# PS 16:0_18:1

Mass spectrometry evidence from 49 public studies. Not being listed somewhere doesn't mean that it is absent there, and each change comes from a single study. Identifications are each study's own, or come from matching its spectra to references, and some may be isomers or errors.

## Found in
• MIA PaCa-2 cells (Homo sapiens): 3 studies
• brain (Mus musculus): 3 studies
• HEK293 cells (Homo sapiens): 2 studies
• iPSC-derived microglia (Homo sapiens): 2 studies
• PANC-1 cells (Homo sapiens): 2 studies
• basal ganglia (Mus musculus): 2 studies
• cerebellum (Mus musculus): 2 studies
• cerebral cortex (Mus musculus): 2 studies
• hippocampus (Mus musculus): 2 studies
• hypothalamus (Mus musculus): 2 studies
• medulla (Mus musculus): 2 studies
• midbrain (Mus musculus): 2 studies
• olfactory bulb (Mus musculus): 2 studies
• pons (Mus musculus): 2 studies
• thalamus (Mus musculus): 2 studies
• cerebrum (Mus musculus): 2 studies
• cultured cells (Cryptococcus neoformans): 1 study
• skeletal muscle (Danio rerio): 1 study
• K562 cells (Homo sapiens): 1 study
• tongue (Homo sapiens): 1 study
• liver (Homo sapiens): 1 study
• dedifferentiated liposarcoma cells (Homo sapiens): 1 study
• subcutaneous adipose tissue (Homo sapiens): 1 study
• visceral adipose tissue (Homo sapiens): 1 study
• blood plasma (Homo sapiens): 1 study
• MDA-MB-231 cells (Homo sapiens): 1 study
• fallopian tube epithelial cells (Homo sapiens): 1 study
• ovarian cancer cells (Homo sapiens): 1 study
• A375 cells (Homo sapiens): 1 study
• A549 cells (Homo sapiens): 1 study
• A549 cells (Homo sapiens with Rickettsia parkeri): 1 study
• feces (Homo sapiens): 1 study
• hippocampus (Homo sapiens): 1 study
• aortic valve (Homo sapiens): 1 study
• U2OS cells (Homo sapiens): 1 study
• blood (Homo sapiens): 1 study
• HAP1 cells (Homo sapiens): 1 study
• Hep3B cells (Homo sapiens): 1 study
• RCC4 cells (Homo sapiens): 1 study
• dorsolateral prefrontal cortex (Homo sapiens): 1 study
• adipocyte spheroids (Homo sapiens): 1 study
• microglia (Homo sapiens): 1 study
• white adipose tissue (Homo sapiens): 1 study
• brain (Mesocricetus auratus): 1 study
• C2C12 cells (Mus musculus): 1 study
• adrenal gland (Mus musculus): 1 study
• eye (Mus musculus): 1 study
• skeletal muscle (Mus musculus): 1 study
• small intestine (Mus musculus): 1 study
• testis (Mus musculus): 1 study
• white adipose tissue (Mus musculus): 1 study
• liver (Mus musculus): 1 study
• ear skin (Mus musculus): 1 study
• spleen B cells (Mus musculus): 1 study
• lung airways (Mus musculus): 1 study
• cultured kidney cells (Mus musculus): 1 study
• colon mucosa (Mus musculus): 1 study
• microglia (Mus musculus): 1 study
• spinal cord (Mus musculus): 1 study
• bone marrow-derived macrophages (Mus musculus): 1 study
• cortex (Mus musculus): 1 study
• spleen (Myotis lucifugus): 1 study
• spleen (Myotis lucifugus with Pseudogymnoascus destructans): 1 study
• white adipose tissue (Myotis lucifugus): 1 study
• kidney (Rattus norvegicus): 1 study

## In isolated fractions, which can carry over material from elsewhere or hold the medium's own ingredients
• skeletal muscle, mitochondria (Mus musculus): 1 study

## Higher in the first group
• colorectal adenoma vs healthy controls — human feces — 2.3-fold (n=30)
• chronic 10% CCl4 vs olive oil control — liver of adult male mice — 2.1-fold (n=6)
• acute 5% CCl4 vs olive oil control — liver of adult male mice — 1.9-fold (n=6)
• APP knock-in vs no APP knock-in, wild-type Gpr34, 8 months old — FACS-sorted microglia from brains of mice — 1.6-fold (n=10)

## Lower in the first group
• 16 weeks vs 3 weeks old — cerebellum of male and female C57BL/6NCrl mice — 1.5-fold (n=16)
• Ift88 knockout vs Ift88 rescue — mouse Ift88-null kidney cells — 1.9-fold (n=6)
• cardiomyocyte-specific Pla2g6 knockout vs wild type, both after transverse aortic constriction — hearts of adult male C57BL/6J mice — 2-fold (n=5)
• 1000 nM methotrexate (24 h) vs vehicle — human K562 cells — 2.4-fold (n=10)
• gemcitabine-resistant vs control — human MiaPaCa2 pancreatic cancer cells — 1.8-fold (n=3)
• SCAP knockout vs wild type, anti-CD40 24 h — splenic B cells isolated from mice — 1.5-fold (n=4)

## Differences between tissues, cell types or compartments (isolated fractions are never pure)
• olfactory bulb vs cerebral cortex — brain regions of 92-week-old wild-type C57BL/6N mice — 1.6-fold higher (n=15)
• visceral vs subcutaneous adipose tissue, lean — Homo sapiens — 7.7-fold lower (n=3)